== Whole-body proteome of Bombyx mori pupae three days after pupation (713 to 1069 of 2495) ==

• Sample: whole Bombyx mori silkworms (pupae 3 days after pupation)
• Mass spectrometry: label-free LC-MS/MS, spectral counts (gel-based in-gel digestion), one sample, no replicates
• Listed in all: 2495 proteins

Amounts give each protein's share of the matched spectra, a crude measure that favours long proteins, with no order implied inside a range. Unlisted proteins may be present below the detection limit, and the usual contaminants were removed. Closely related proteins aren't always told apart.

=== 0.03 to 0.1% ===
{"gene or accession": 100038345, "description": "Chitooligosaccharidolytic beta-N-acetylglucosaminidase"}
{"gene or accession": 100101226, "description": "Heterogeneous nuclear ribonucleoprotein A1"}
{"gene or accession": 100126553, "description": "Serpin-6"}
{"gene or accession": 100127127, "description": "Modifier of mdg4"}
{"gene or accession": 100134928, "description": "Antennal binding protein"}
{"gene or accession": 101735318, "description": "Serine/threonine protein phosphatase 2A regulatory subunit"}
{"gene or accession": 101735573, "description": "Uncharacterized protein"}
{"gene or accession": 101735731, "description": "Dynactin subunit 2"}
{"gene or accession": 101736797, "description": "omega-amidase"}
{"gene or accession": 101737366, "description": "Carboxylic ester hydrolase"}
{"gene or accession": 101737435, "description": "DnaJ-20"}
{"gene or accession": 101737820, "description": "Serine/threonine-protein phosphatase"}
{"gene or accession": 101737946, "description": "26S proteasome non-ATPase regulatory subunit 8"}
{"gene or accession": 101738995, "description": "NAD-dependent epimerase/dehydratase domain-containing protein"}
{"gene or accession": 101739385, "description": "Uncharacterized protein"}
{"gene or accession": 101739908, "description": "LEM domain-containing protein"}
{"gene or accession": 101740061, "description": "Succinate--CoA ligase"}
{"gene or accession": 101740470, "description": "Chromo domain-containing protein"}
{"gene or accession": 101740506, "description": "Sorting nexin"}
{"gene or accession": 101742710, "description": "Carboxylesterase ae27"}
{"gene or accession": 101742893, "description": "Aminotransferase class I/classII large domain-containing protein"}
{"gene or accession": 101743505, "description": "Carboxylesterase ae18"}
{"gene or accession": 101743813, "description": "Apolipoprotein of lipid transfer particle-III"}
{"gene or accession": 101744086, "description": "Carboxypeptidase Q"}
{"gene or accession": 101744568, "description": "Protein kinase domain-containing protein"}
{"gene or accession": 101744675, "description": "Acyl-coenzyme A oxidase"}
{"gene or accession": 101745802, "description": "AAA+ ATPase domain-containing protein"}
{"gene or accession": 101746250, "description": "RNA helicase"}
{"gene or accession": 101746261, "description": "Glucosidase 2 subunit beta"}
{"gene or accession": 101746510, "description": "Uncharacterized protein"}
{"gene or accession": 101746692, "description": "Arf-GAP domain-containing protein"}
{"gene or accession": 101747148, "description": "Transcription factor BTF3"}
{"gene or accession": 692460, "description": "G protein alpha subunit Go"}
{"gene or accession": 692764, "description": "Cdc2-related kinase"}
{"gene or accession": 692768, "description": "CathD"}
{"gene or accession": 692801, "description": "cystathionine gamma-lyase"}
{"gene or accession": 692807, "description": "Elongation factor Tu"}
{"gene or accession": 692844, "description": "Short-chain dehydrogenease/reductase"}
{"gene or accession": 692845, "description": "Short-chain dehydrogenease/reductase 2"}
{"gene or accession": 692850, "description": "Uridine 5'-monophosphate synthase"}
{"gene or accession": 692876, "description": "Carbonic anhydrase"}
{"gene or accession": 692916, "description": "UDP-galactose 4-epimerase"}
{"gene or accession": 692954, "description": "MOSC domain-containing protein"}
{"gene or accession": 692957, "description": "Nuclear migration protein nudC"}
{"gene or accession": 692977, "description": "Signal peptidase complex catalytic subunit SEC11"}
{"gene or accession": 692984, "description": "Vacuolar ATP synthase subunit D"}
{"gene or accession": 732902, "description": "Rab7"}
{"gene or accession": 732921, "description": "Peroxiredoxin-5"}
{"gene or accession": 732952, "description": "Phenoloxidase-activating factor 2"}
{"gene or accession": 732973, "description": "Glutathione transferase o1"}
{"gene or accession": 732974, "description": "Hydroxysteroid dehydrogenase-like protein 2"}
{"gene or accession": 732998, "description": "Proteasome subunit alpha type"}
{"gene or accession": 733088, "description": "Eukaryotic translation initiation factor 5"}
{"gene or accession": 733102, "description": "S-methyl-5'-thioadenosine phosphorylase"}
{"gene or accession": 733128, "description": "Glyoxylate reductase/hydroxypyruvate reductase"}
{"gene or accession": 778456, "description": "ADP-ribosylation factor"}
{"gene or accession": 778457, "description": "Histone H3"}
{"gene or accession": 778458, "description": "Sm protein B"}
{"gene or accession": "A0A8R1WEF9", "description": "Galactokinase"}
{"gene or accession": "A0A8R1WEP0", "description": "G protein gamma domain-containing protein"}
{"gene or accession": "A0A8R1WF36", "description": "Uncharacterized protein"}
{"gene or accession": "A0A8R1WF74", "description": "Glypican-6"}
{"gene or accession": "A0A8R1WFP3", "description": "Acidic leucine-rich nuclear phosphoprotein 32 family member A"}
{"gene or accession": "A0A8R1WIC2", "description": "Endoplasmic reticulum resident protein 29"}
{"gene or accession": "A0A8R1WIG7", "description": "TROVE domain-containing protein"}
{"gene or accession": "A0A8R1WIQ6", "description": "B3/B4 tRNA-binding domain-containing protein"}
{"gene or accession": "A0A8R1WJW8", "description": "Glycogen [starch] synthase"}
{"gene or accession": "A0A8R1WM62", "description": "Mitochondrial enolase superfamily member 1"}
{"gene or accession": "A0A8R1WNI2", "description": "phospholipase A2"}
{"gene or accession": "A0A8R1WNI7", "description": "Alanine--glyoxylate aminotransferase 2, mitochondrial"}
{"gene or accession": "A0A8R1WPD6", "description": "Importin N-terminal domain-containing protein"}
{"gene or accession": "A0A8R2AG19", "description": "Thioredoxin domain-containing protein"}
{"gene or accession": "A0A8R2AHF3", "description": "Peptidase metallopeptidase domain-containing protein"}
{"gene or accession": "A0A8R2AHL7", "description": "Argininosuccinate lyase"}
{"gene or accession": "A0A8R2AI03", "description": "RuvB-like helicase"}
{"gene or accession": "A0A8R2AJ91", "description": "DNA damage-binding protein 1"}
{"gene or accession": "A0A8R2AK54", "description": "Mitochondrial import receptor subunit TOM70"}
{"gene or accession": "A0A8R2AKA1", "description": "Leucine-rich PPR motif-containing protein, mitochondrial"}
{"gene or accession": "A0A8R2AKT2", "description": "Uncharacterized protein"}
{"gene or accession": "A0A8R2APU6", "description": "26S proteasome non-ATPase regulatory subunit 5"}
{"gene or accession": "A0A8R2APX9", "description": "Eukaryotic translation initiation factor 3 subunit L"}
{"gene or accession": "A0A8R2AQE0", "description": "Letm1 RBD domain-containing protein"}
{"gene or accession": "A0A8R2AR02", "description": "Multiple inositol polyphosphate phosphatase 1"}
{"gene or accession": "A0A8R2ASE3", "description": "(S)-3-amino-2-methylpropionate transaminase"}
{"gene or accession": "A0A8R2C4S1", "description": "Thioredoxin domain-containing protein"}
{"gene or accession": "A0A8R2C5V9", "description": "Myrosinase 1-like"}
{"gene or accession": "A0A8R2C6M2", "description": "TOG domain-containing protein"}
{"gene or accession": "A0A8R2DK30", "description": "Peptidase S1 domain-containing protein"}
{"gene or accession": "A0A8R2DKI0", "description": "Alpha-amylase"}
{"gene or accession": "A0A8R2DN33", "description": "Dynamin"}
{"gene or accession": "A0A8R2DNE4", "description": "Band 7 domain-containing protein"}
{"gene or accession": "A0A8R2DNV7", "description": "Aminotransferase class I/classII large domain-containing protein"}
{"gene or accession": "A0A8R2G9A3", "description": "Tetratricopeptide repeat protein 14 homolog"}
{"gene or accession": "A0A8R2GAX5", "description": "ABC-type glutathione-S-conjugate transporter"}
{"gene or accession": "A0A8R2GD98", "description": "Phytanoyl-CoA dioxygenase domain-containing protein 1"}
{"gene or accession": "A0A8R2HM88", "description": "DUF3456 domain-containing protein"}
{"gene or accession": "A0A8R2HNA9", "description": "Band 7 domain-containing protein"}
{"gene or accession": "A0A8R2HQ76", "description": "Rieske domain-containing protein"}
{"gene or accession": "A0A8R2HSH0", "description": "TOM1-like protein 2"}
{"gene or accession": "A0A8R2LUB9", "description": "Enhancer of mRNA-decapping protein 4"}
{"gene or accession": "A0A8R2LV47", "description": "C-type lectin domain-containing protein"}
{"gene or accession": "A0A8R2LV52", "description": "Uncharacterized protein"}
{"gene or accession": "A0A8R2LXB5", "description": "Alcohol dehydrogenase"}
{"gene or accession": "A0A8R2LXX9", "description": "Dynamin-type G domain-containing protein"}
{"gene or accession": "A0A8R2LYU8", "description": "TIR domain-containing protein"}
{"gene or accession": "A0A8R2LZI9", "description": "Tenascin-like protein"}
{"gene or accession": "A0A8R2LZS0", "description": "Neutral ceramidase"}
{"gene or accession": "A0A8R2M1Y3", "description": "Chitinase"}
{"gene or accession": "A0A8R2M252", "description": "E3 SUMO-protein ligase RanBP2"}
{"gene or accession": "A0A8R2M283", "description": "histidine--tRNA ligase"}
{"gene or accession": "A0A8R2M2J1", "description": "Nuclear pore complex protein Nup205"}
{"gene or accession": "A0A8R2M533", "description": "Proteasome subunit alpha type"}
{"gene or accession": "A0A8R2M5E1", "description": "Signal recognition particle subunit SRP72"}
{"gene or accession": "A0A8R2M6P2", "description": "Phenoloxidase-activating factor 2"}
{"gene or accession": "A0A8R2M6T6", "description": "Uncharacterized protein"}
{"gene or accession": "A0A8R2M704", "description": "PH domain-containing protein"}
{"gene or accession": "A0A8R2M7P5", "description": "D-beta-hydroxybutyrate dehydrogenase, mitochondrial"}
{"gene or accession": "A0A8R2M7Q2", "description": "FHA domain-containing protein"}
{"gene or accession": "A0A8R2M7W1", "description": "Vesicle-fusing ATPase"}
{"gene or accession": "A0A8R2M8V8", "description": "Dynactin subunit 1"}
{"gene or accession": "A0A8R2MB84", "description": "peptidylprolyl isomerase"}
{"gene or accession": "A0A8R2QUG1", "description": "Huntingtin-interacting protein 1"}
{"gene or accession": "A0A8R2QVE0", "description": "Catenin alpha"}
{"gene or accession": "A0A8R2QVU5", "description": "AAA+ ATPase domain-containing protein"}
{"gene or accession": "A0A8R2QXC2", "description": "Cytokine-like nuclear factor N-PAC"}
{"gene or accession": "A0A8R2QXX4", "description": "Myosin light chain alkali"}
{"gene or accession": "A0A8R2QYR7", "description": "ATP-dependent RNA helicase"}
{"gene or accession": "A0A8R2QZM6", "description": "Pre-mRNA-processing-splicing factor 8"}
{"gene or accession": "A0A8R2R0U4", "description": "Microvitellogenin-like"}
{"gene or accession": "A0A8R2R4G4", "description": "Peptidase M14 domain-containing protein"}
{"gene or accession": "A0A8R2R823", "description": "Proteasome-associated protein ECM29-like protein"}
{"gene or accession": "A0A8R2R8L7", "description": "Dihydrolipoyllysine-residue succinyltransferase component of 2-oxoglutarate dehydrogenase complex, mitochondrial"}
{"gene or accession": "A0A8R2R9G0", "description": "Protein FAM98A"}
{"gene or accession": "akr2e", "description": "Aldo-keto reductase AKR2E4"}
{"gene or accession": "Anxb13", "description": "Annexin"}
{"gene or accession": "BmNag31", "description": "Alpha-N-acetylgalactosaminidase"}
{"gene or accession": "BmorCPR10", "description": "Putative cuticle protein"}
{"gene or accession": "BmorCPR59", "description": "Putative cuticle protein"}
{"gene or accession": "BmSuc1", "description": "Sucrose-6-phosphate hydrolase"}
{"gene or accession": "bmtub3", "description": "Tubulin beta chain"}
{"gene or accession": "cna", "description": "Serine/threonine-protein phosphatase"}
{"gene or accession": "CYP4M9", "description": "Cytochrome P450"}
{"gene or accession": "ef-1d", "description": "Elongation factor 1 delta"}
{"gene or accession": "eIF3-S6", "description": "Eukaryotic translation initiation factor 3 subunit E"}
{"gene or accession": "FMO1", "description": "Flavin-containing monooxygenase"}
{"gene or accession": "fmxg2I3", "description": "Odorant binding protein"}
{"gene or accession": "H2A-L2", "description": "Histone H2A"}
{"gene or accession": "LDH", "description": "L-lactate dehydrogenase"}
{"gene or accession": "MRE11", "description": "Double-strand break repair protein"}
{"gene or accession": "pgm", "description": "Phosphoacetylglucosamine mutase"}
{"gene or accession": "Q05432", "description": "Hemolymph protein"}
{"gene or accession": "Q1G0N2", "description": "Bmp-2"}
{"gene or accession": "Q1HPS0", "description": "Myosin regulatory light chain 2"}
{"gene or accession": "Q1HPW7", "description": "Coactosin-like protein"}
{"gene or accession": "Q68HB4", "description": "Profilin"}
{"gene or accession": "Q9XTN0", "description": "Peptidoglycan recognition protein"}
{"gene or accession": "RpL10", "description": "Large ribosomal subunit protein uL16"}
{"gene or accession": "RpL14", "description": "Large ribosomal subunit protein eL14"}
{"gene or accession": "RpL15", "description": "Ribosomal protein L15"}
{"gene or accession": "RpL18", "description": "Large ribosomal subunit protein eL18"}
{"gene or accession": "RpS15A", "description": "Ribosomal protein S15A"}
{"gene or accession": "RpS16", "description": "Small ribosomal subunit protein uS9"}
{"gene or accession": "RpS17", "description": "Small ribosomal subunit protein eS17"}
{"gene or accession": "RpS19", "description": "Ribosomal protein S19"}
{"gene or accession": "RpS6", "description": "40S ribosomal protein S6"}
{"gene or accession": "RpS8", "description": "40S ribosomal protein S8"}
{"gene or accession": "S23", "description": "Small ribosomal subunit protein uS12"}
{"gene or accession": "VATPc", "description": "V-type proton ATPase proteolipid subunit"}

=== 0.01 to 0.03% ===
{"id": 100036587, "description": "Small nuclear ribonucleoprotein Sm D2"}
{"id": 100101171, "description": "Scolexin"}
{"id": 100101210, "description": "cAMP-dependent protein kinase"}
{"id": 100127018, "description": "RRM domain-containing protein"}
{"id": 100302612, "description": "Hard cuticular protein 1"}
{"id": 100302617, "description": "DnaJ-3"}
{"id": 100302627, "description": "Signal transducer and activator of transcription"}
{"id": 100379330, "description": "DUF243 domain-containing protein"}
{"id": 100422789, "description": "DJ-1/PfpI domain-containing protein"}
{"id": 101735759, "description": "thioredoxin-dependent peroxiredoxin"}
{"id": 101735811, "description": "Succinate dehydrogenase [ubiquinone] flavoprotein subunit, mitochondrial"}
{"id": 101735856, "description": "Cyclin-Q"}
{"id": 101736202, "description": "Ketoreductase domain-containing protein"}
{"id": 101736367, "description": "adenylate kinase"}
{"id": 101736506, "description": "peptidylprolyl isomerase"}
{"id": 101736594, "description": "C2H2-type domain-containing protein"}
{"id": 101736818, "description": "Purine nucleoside phosphorylase"}
{"id": 101736916, "description": "Vacuolar protein sorting-associated protein 26"}
{"id": 101737095, "description": "Dolichyl-diphosphooligosaccharide--protein glycosyltransferase subunit STT3A"}
{"id": 101737692, "description": "Beta-ureidopropionase"}
{"id": 101738278, "description": "Major facilitator superfamily (MFS) profile domain-containing protein"}
{"id": 101738621, "description": "Calponin-homology (CH) domain-containing protein"}
{"id": 101738938, "description": "F-actin-capping protein subunit alpha"}
{"id": 101738954, "description": "NADH dehydrogenase [ubiquinone] iron-sulfur protein 3, mitochondrial"}
{"id": 101739139, "description": "Calponin-homology (CH) domain-containing protein"}
{"id": 101739569, "description": "Farnesoic acid O-methyltransferase"}
{"id": 101739631, "description": "RNA-splicing ligase RtcB homolog"}
{"id": 101739740, "description": "DNA-(apurinic or apyrimidinic site) endonuclease"}
{"id": 101740241, "description": "Ubiquilin-4"}
{"id": 101740426, "description": "Peptidase M14 domain-containing protein"}
{"id": 101741265, "description": "Calcyclin-binding protein"}
{"id": 101741280, "description": "Aldose 1-epimerase"}
{"id": 101741353, "description": "UDP-glucose 4-epimerase"}
{"id": 101742472, "description": "Uncharacterized protein"}
{"id": 101742632, "description": "CHK kinase-like domain-containing protein"}
{"id": 101743389, "description": "DBC1/CARP1 catalytically inactive NUDIX hydrolase domain-containing protein"}
{"id": 101743891, "description": "Cytosolic fatty-acid binding proteins domain-containing protein"}
{"id": 101744156, "description": "Uncharacterized protein"}
{"id": 101744627, "description": "Protein kinase domain-containing protein"}
{"id": 101745277, "description": "SHSP domain-containing protein"}
{"id": 101746072, "description": "Ubiquitin carboxyl-terminal hydrolase"}
{"id": 101746113, "description": "Integrin alpha3"}
{"id": 101746622, "description": "Uncharacterized protein"}
{"id": 101746665, "description": "Mitochondrial genome maintenance exonuclease 1"}
{"id": 692360, "description": "RNA helicase"}
{"id": 692455, "description": "ATP-binding cassette sub-family E member 1"}
{"id": 692605, "description": "cGMP-dependent protein kinase"}
{"id": 692615, "description": "Chemosensory protein 5"}
{"id": 692630, "description": "Immulectin"}
{"id": 692739, "description": "Serpin domain-containing protein"}
{"id": 692832, "description": "phytanoyl-CoA dioxygenase"}
{"id": 692836, "description": "Proteasome subunit alpha type"}
{"id": 692858, "description": "Uncharacterized protein"}
{"id": 692903, "description": "Reverse transcriptase domain-containing protein"}
{"id": 692946, "description": "Lectin 4 C-type lectin"}
{"id": 692950, "description": "palmitoyl-protein hydrolase"}
{"id": 693103, "description": "Microtubule-associated protein RP/EB family member 1"}
{"id": 732868, "description": "ARP1 actin-related protein 1-like protein A"}
{"id": 732879, "description": "Syndecan binding protein"}
{"id": 732889, "description": "Cellular retinaldehyde-binding protein"}
{"id": 732928, "description": "Ubiquitin conjugating enzyme E2"}
{"id": 732966, "description": "V-type proton ATPase subunit"}
{"id": 732993, "description": "MD-2-related lipid-recognition protein 1"}
{"id": 733016, "description": "Transgelin"}
{"id": 733030, "description": "Troponin C"}
{"id": 733124, "description": "Proteasome subunit beta"}
{"id": 733131, "description": "26S proteasome non-ATPase regulatory subunit 7"}
{"id": 733134, "description": "Pyruvate dehydrogenase E1 component subunit beta"}
{"id": 778504, "description": "Dolichyl-diphosphooligosaccharide--protein glycosyltransferase 48 kDa subunit"}
{"id": "A0A8R1WFC9", "description": "Citrate transport protein"}
{"id": "A0A8R1WGR3", "description": "Gelsolin"}
{"id": "A0A8R1WH66", "description": "Ran-GTPase activating protein 1 C-terminal domain-containing protein"}
{"id": "A0A8R1WHT8", "description": "ATP-dependent (S)-NAD(P)H-hydrate dehydratase"}
{"id": "A0A8R1WIG0", "description": "Peptidase S1 domain-containing protein"}
{"id": "A0A8R1WIL8", "description": "Phosphatidylinositol transfer protein N-terminal domain-containing protein"}
{"id": "A0A8R1WIS7", "description": "Ommochrome-binding protein"}
{"id": "A0A8R1WIY5", "description": "Ubiquitin thioesterase"}
{"id": "A0A8R1WJ60", "description": "Exportin-1"}
{"id": "A0A8R1WJM9", "description": "Uncharacterized protein"}
{"id": "A0A8R1WJQ2", "description": "N-alpha-acetyltransferase 15, NatA auxiliary subunit"}
{"id": "A0A8R1WK62", "description": "Mitochondrial cytochrome c oxidase subunit VIc/VIIs domain-containing protein"}
{"id": "A0A8R1WKE7", "description": "RNA helicase"}
{"id": "A0A8R1WKH7", "description": "Arp2/3 complex 34 kDa subunit"}
{"id": "A0A8R1WKL5", "description": "PX domain-containing protein"}
{"id": "A0A8R1WKS2", "description": "Alanine--glyoxylate aminotransferase"}
{"id": "A0A8R1WKZ1", "description": "Inosine-5'-monophosphate dehydrogenase"}
{"id": "A0A8R1WLE4", "description": "Actin-related protein 3"}
{"id": "A0A8R1WLN7", "description": "K Homology domain-containing protein"}
{"id": "A0A8R1WLT0", "description": "SMB domain-containing protein"}
{"id": "A0A8R1WLW1", "description": "Menorin-like domain-containing protein"}
{"id": "A0A8R1WLX4", "description": "Mannosyl-oligosaccharide glucosidase"}
{"id": "A0A8R1WMC7", "description": "Failed axon connections protein"}
{"id": "A0A8R1WMX0", "description": "Ig-like domain-containing protein"}
{"id": "A0A8R1WP55", "description": "asparaginase"}
{"id": "A0A8R1WPM9", "description": "Microvitellogenin-like"}
{"id": "A0A8R1WQP7", "description": "Uncharacterized protein"}
{"id": "A0A8R2AH40", "description": "Xylulose kinase"}
{"id": "A0A8R2AHX6", "description": "PH domain-containing protein"}
{"id": "A0A8R2AJ32", "description": "Uncharacterized protein"}
{"id": "A0A8R2AJN7", "description": "alpha-glucosidase"}
{"id": "A0A8R2AJU3", "description": "CREG-like beta-barrel domain-containing protein"}
{"id": "A0A8R2AKB6", "description": "Proteoglycan 4"}
{"id": "A0A8R2AKD1", "description": "Fatty acyl-CoA reductase"}
{"id": "A0A8R2AKS2", "description": "Division abnormally delayed protein"}
{"id": "A0A8R2ALR6", "description": "Proteasome subunit beta"}
{"id": "A0A8R2AMJ2", "description": "Phosphoglucomutase-2"}
{"id": "A0A8R2AMQ8", "description": "N-sulfoglucosamine sulfohydrolase"}
{"id": "A0A8R2ARZ8", "description": "Luciferin 4-monooxygenase"}
{"id": "A0A8R2AXK6", "description": "Carboxylic ester hydrolase"}
{"id": "A0A8R2C5H8", "description": "Lon protease homolog, mitochondrial"}
{"id": "A0A8R2C7E1", "description": "Coronin"}
{"id": "A0A8R2C8K3", "description": "CRAL-TRIO domain-containing protein"}
{"id": "A0A8R2C8L4", "description": "Acetyl-CoA carboxylase"}
{"id": "A0A8R2C9N6", "description": "Uncharacterized protein"}
{"id": "A0A8R2C9X5", "description": "Armadillo segment polarity protein"}
{"id": "A0A8R2DKJ1", "description": "N-acyl-aliphatic-L-amino acid amidohydrolase"}
{"id": "A0A8R2DM14", "description": "Thioredoxin domain-containing protein"}
{"id": "A0A8R2DMN2", "description": "Leucine carboxyl methyltransferase 1"}
{"id": "A0A8R2DN78", "description": "hydroxyacylglutathione hydrolase"}
{"id": "A0A8R2DQR5", "description": "N-acetylneuraminate lyase"}
{"id": "A0A8R2G8H7", "description": "dolichyl-diphosphooligosaccharide--protein glycotransferase"}
{"id": "A0A8R2GCZ5", "description": "Peroxidase"}
{"id": "A0A8R2HLT8", "description": "Prostamide/prostaglandin F synthase"}
{"id": "A0A8R2HQR7", "description": "Eukaryotic translation initiation factor 4 gamma 2"}
{"id": "A0A8R2HRU0", "description": "Phenoloxidase-activating factor 2"}
{"id": "A0A8R2HT77", "description": "Tyrosine-protein phosphatase non-receptor type 23"}
{"id": "A0A8R2LUN3", "description": "Maestro heat-like repeat-containing protein family member 1"}
{"id": "A0A8R2LUS0", "description": "Angiotensin-converting enzyme"}
{"id": "A0A8R2LWA9", "description": "Nodal modulator 1"}
{"id": "A0A8R2LXB7", "description": "Endophilin-A"}
{"id": "A0A8R2LXM0", "description": "Tudor domain-containing protein"}
{"id": "A0A8R2LYC2", "description": "SEC7 domain-containing protein"}
{"id": "A0A8R2M1B2", "description": "NADP-dependent oxidoreductase domain-containing protein"}
{"id": "A0A8R2M247", "description": "Luciferin 4-monooxygenase"}
{"id": "A0A8R2M278", "description": "Rho GDP-dissociation inhibitor 3"}
{"id": "A0A8R2M2G7", "description": "Glucose-methanol-choline oxidoreductase N-terminal domain-containing protein"}
{"id": "A0A8R2M2N8", "description": "TOG domain-containing protein"}
{"id": "A0A8R2M3H5", "description": "Ig-like domain-containing protein"}
{"id": "A0A8R2M3Z6", "description": "Pacifastin domain-containing protein"}
{"id": "A0A8R2M444", "description": "Heparan-alpha-glucosaminide N-acetyltransferase"}
{"id": "A0A8R2M764", "description": "Programmed cell death protein 4"}
{"id": "A0A8R2M9A3", "description": "Ig-like and fibronectin type-III domain-containing protein C25G4.10"}
{"id": "A0A8R2MA07", "description": "mitogen-activated protein kinase kinase"}
{"id": "A0A8R2MA54", "description": "NSFL1 cofactor p47"}
{"id": "A0A8R2QTN7", "description": "Ras suppressor protein 1"}
{"id": "A0A8R2QTP8", "description": "Metalloendopeptidase"}
{"id": "A0A8R2QU40", "description": "Uncharacterized protein"}
{"id": "A0A8R2QV38", "description": "3-hydroxyisobutyryl-CoA hydrolase, mitochondrial"}
{"id": "A0A8R2QV61", "description": "SH3 domain-containing protein"}
{"id": "A0A8R2QW91", "description": "glycogenin glucosyltransferase"}
{"id": "A0A8R2QY40", "description": "Tubulin-specific chaperone D"}
{"id": "A0A8R2QZ89", "description": "Nuclear protein localization protein 4 homolog"}
{"id": "A0A8R2QZU2", "description": "alpha-1,2-Mannosidase"}
{"id": "A0A8R2R0S2", "description": "Uncharacterized protein"}
{"id": "A0A8R2R3I2", "description": "Nucleolin 1"}
{"id": "A0A8R2R3L2", "description": "PDZ and LIM domain protein Zasp"}
{"id": "A0A8R2R3P3", "description": "Presequence protease, mitochondrial"}
{"id": "A0A8R2R4F0", "description": "Kinesin light chain"}
{"id": "A0A8R2R5N5", "description": "Sodium/potassium-transporting ATPase subunit alpha"}
{"id": "A0A8R2R6M3", "description": "Phosphatidylinositol-3-phosphatase SAC1"}
{"id": "ADGF", "description": "Adenosine deaminase"}
{"id": "Bmcce-5al", "description": "Carboxyl/cholinesterase 5AL"}
{"id": "BmorCPH28", "description": "Putative cuticle protein"}
{"id": "BmorCPH30", "description": "Putative cuticle protein"}
{"id": "BmorCPR75", "description": "Putative cuticle protein"}
{"id": "bmtua2", "description": "Tubulin alpha chain"}
{"id": "C7AQY9", "description": "DnaJ-1"}
{"id": "cJHBP", "description": "Cytosolic juvenile hormone binding protein 36 kDa subunit"}
{"id": "COPD", "description": "Coatomer subunit delta"}
{"id": "COPE", "description": "Coatomer subunit epsilon"}
{"id": "gpx", "description": "Glutathione peroxidase"}
{"id": "H6VTP5", "description": "DnaJ-5"}
{"id": "H9B419", "description": "Yellow-b"}
{"id": "JHDK", "description": "Juvenile hormone diol kinase"}
{"id": "LOC692759", "description": "Reticulocalbin-3"}
{"id": "PCP", "description": "Pupal cuticle protein"}
{"id": "Q06FJ5", "description": "Ferritin"}
{"id": "Q19KB8", "description": "Ras-related GTP-binding protein Rab11"}
{"id": "Q1HPW4", "description": "Eukaryotic translation initiation factor 3 subunit I"}
{"id": "Q2F601", "description": "Fumarylacetoacetate hydrolase isoform A"}
{"id": "Q95P97", "description": "Bombyrin"}
{"id": "RpL21", "description": "Large ribosomal subunit protein eL21"}
{"id": "RpL23", "description": "Large ribosomal subunit protein uL14"}
{"id": "RpL24", "description": "Large ribosomal subunit protein eL24"}
{"id": "RpL28", "description": "Large ribosomal subunit protein eL28"}
{"id": "RpS14", "description": "Small ribosomal subunit protein uS11"}
{"id": "RpS25", "description": "40S ribosomal protein S25"}
{"id": "SQSTM1", "description": "Sequestosome-1"}
{"id": "UGT2", "description": "UDP-glucuronosyltransferase"}